## Nucleoside diphosphate kinase (Os12g0548300) in Oryza sativa

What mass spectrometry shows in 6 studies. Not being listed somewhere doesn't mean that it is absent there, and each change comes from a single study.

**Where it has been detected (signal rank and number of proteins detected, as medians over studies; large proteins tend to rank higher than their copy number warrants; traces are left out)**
  leaf: #260 of 7500 (5 studies, 180 to 5200)
  seed: #360 of 6000 (1 study)
  seedling: #440 of 4200 (1 study)
  leaf (Oryza sativa with Schizotetranychus oryzae): #270 of 510 (1 study)

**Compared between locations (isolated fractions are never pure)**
  seed vs leaf, in Oryza sativa: 2.7× higher (n=3)